## Alanylalanine

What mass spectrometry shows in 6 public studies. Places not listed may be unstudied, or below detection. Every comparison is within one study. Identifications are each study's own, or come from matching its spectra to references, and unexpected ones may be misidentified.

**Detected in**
• blood serum (Mus musculus): 2 studies
• saliva (Homo sapiens): 1 study
• blood (Mus musculus): 1 study
• cultured cells (Streptococcus gordonii): 1 study
• cultured cells (Streptococcus mutans): 1 study
• cultured cells (Streptococcus oralis): 1 study
• feces (microbial community with Homo sapiens): 1 study

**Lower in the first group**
• 5% D-tagatose vs no D-tagatose, both with 0.2% glucose — Streptococcus gordonii DL1 cells grown in chemically defined medium with 0.2% glucose — 2.6x (n=4)